Sus scrofa Protein PRRC1 (A0A8D1D011)

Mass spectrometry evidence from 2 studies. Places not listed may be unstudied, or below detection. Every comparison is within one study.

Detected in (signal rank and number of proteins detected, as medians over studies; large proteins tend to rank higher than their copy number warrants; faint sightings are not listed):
  vocal fold: #740 of 1600 (1 study)

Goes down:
  backfat of Ningxiang barrow pigs; 240 days vs 60 days of age: 1.6× (n=3)
  backfat of Ningxiang barrow pigs; 360 days vs 60 days of age: 1.4× (n=3)